Oryza sativa Os07g0123700 protein (Os07g0123700) [A0A0P0X1Z2]

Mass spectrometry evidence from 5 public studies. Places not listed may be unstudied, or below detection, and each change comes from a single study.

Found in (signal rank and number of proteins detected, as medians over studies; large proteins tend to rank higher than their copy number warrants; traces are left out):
- seed: #1500 of 6000 (1 study)
- leaf: #1700 of 7800 (3 studies, 1700 to 5800)
- seedling: #1500 of 4200 (1 study)
- shoot (Oryza sativa with Rhizoctonia solani): #1800 of 4300 (1 study)
- shoot: #1900 of 4300 (1 study)